Arabidopsis thaliana PGIP1, Polygalacturonase inhibitor 1

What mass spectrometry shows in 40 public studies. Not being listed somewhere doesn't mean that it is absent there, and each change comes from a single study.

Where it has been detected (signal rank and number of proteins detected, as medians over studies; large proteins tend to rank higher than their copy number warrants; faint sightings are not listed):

cell suspension culture — rank 200 of 4800 (1 study)
root — rank 540 of 4800 (7 studies, 270 to 3400)
cultured cells — rank 770 of 3500 (3 studies, 770 to 1200)
leaf epidermis — rank 930 of 3700 (1 study)
seed — rank 1600 of 7800 (1 study)
leaf epidermis (Arabidopsis thaliana with Fusarium graminearum) — rank 1200 of 3600 (1 study)
shoot — rank 1500 of 5200 (4 studies, 410 to 2300)
whole plant — rank 1700 of 4800 (4 studies, 1100 to 2100)
leaf — rank 1600 of 4000 (2 studies, 650 to 2500)
seedling — rank 1800 of 4700 (15 studies, middle half 1400 to 2100)
seedling (Arabidopsis thaliana with Actinacidiphila cocklensis) — rank 1600 of 2400 (1 study)

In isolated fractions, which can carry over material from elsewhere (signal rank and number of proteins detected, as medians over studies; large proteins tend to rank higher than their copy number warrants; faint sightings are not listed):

leaf apoplast, apoplastic fluid (Arabidopsis thaliana with Albugo candida) — rank 26 of 2000 (1 study)
rosette, apoplast — rank 45 of 820 (1 study)
leaf apoplast, apoplastic fluid (Arabidopsis thaliana with Albugo laibachii) — rank 95 of 2000 (1 study)
leaf apoplast, apoplastic fluid — rank 180 of 1400 (2 studies, 170 to 180)
root, plasma membrane — rank 1000 of 4800 (1 study)

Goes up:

phosphate vs phosphate-starved, in Arabidopsis thaliana suspension cell cultures: 1.8x (n=4)
phosphate vs phosphite, in Arabidopsis thaliana suspension cell cultures: 2.1x (n=4)
Albugo candida Nc2 infection (10 days) vs uninfected, in apoplastic fluid from leaves of Arabidopsis thaliana: 8.6x (n=3)
bpg2 mutant with heterozygous uS10c deletion vs wild type, in 3-day-old Arabidopsis thaliana seedlings: 1.6x (n=3)
150 mM NaCl for 2 days vs untreated, in Col-0, in seedlings of Arabidopsis thaliana Col-0: 1.6x (n=3)
snap33-1 mutant vs wild type, in 12-day-old Arabidopsis thaliana seedlings: 2x (n=3)
lon1-1 mutant vs wild type Col-0, in 8-day-old dark-grown seedlings of Arabidopsis thaliana: 2.3x (n=3)
var1-1 mutant vs wild type, under cold stress at 12 °C, in whole Arabidopsis thaliana plants: 2.6x (n=3)
100 mM NaCl vs no added NaCl, in culture medium of Arabidopsis thaliana seedlings co-cultivated with Trichoderma harzianum CBS 226.95 in liquid PNM medium: 25x (n=3)
proUBQ10::sfGFP-MfnG (OMY-producing) vs wild type, in shoots of 14-day-old Arabidopsis thaliana seedlings grown on MS Gelzan plates: 2.1x (n=3)
light-grown vs dark-grown, in Arabidopsis thaliana cell suspension cultures: 2.7x (n=4)
carbon starvation vs control with carbon, in atg8 nine-gene mutant, in Arabidopsis thaliana plants: quantified only in atg8 carbon starvation (n=4)

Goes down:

10 mM KNO3 vs 1 mM KNO3, in nlp7 mutant, in roots of 11-day-old Arabidopsis thaliana seedlings: 2.5x (n=4)
48 h phosphate resupply vs continued phosphate starvation, in shoots of Arabidopsis thaliana seedlings: 1.9x (n=4)
carbon starvation vs control with carbon, in Arabidopsis thaliana Col-0 plants: 5.9x (n=4)
nitrogen starvation vs control with nitrogen, in Arabidopsis thaliana Col-0 plants: 2.6x (n=4)
nitrogen starvation vs control with nitrogen, in atg5 knockout, in Arabidopsis thaliana plants: 3.7x (n=4)
nitrogen starvation vs control with nitrogen, in atg7 knockout, in Arabidopsis thaliana plants: 2.7x (n=4)
nitrogen starvation vs control with nitrogen, in atg8 nine-gene mutant, in Arabidopsis thaliana plants: 3.2x (n=4)